== ASAP1 (ArfGAP with SH3 domain, ankyrin repeat and PH domain 1) in Sus scrofa ==

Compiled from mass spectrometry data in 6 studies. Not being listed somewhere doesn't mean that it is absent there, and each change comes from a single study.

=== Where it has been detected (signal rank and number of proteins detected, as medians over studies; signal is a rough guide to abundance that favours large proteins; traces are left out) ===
* oocytes [#1100 of 1700 (1 study)]
* cerebral cortex [#1800 of 4600 (1 study)]
* caudate nucleus [#2100 of 5100 (1 study)]
* lung [#2800 of 6100 (1 study)]
* anterior pituitary cells [#3000 of 6400 (1 study)]
* pituitary gland [#3100 of 6400 (1 study)]
* pancreatic ductal organoids [#5600 of 8300 (1 study)]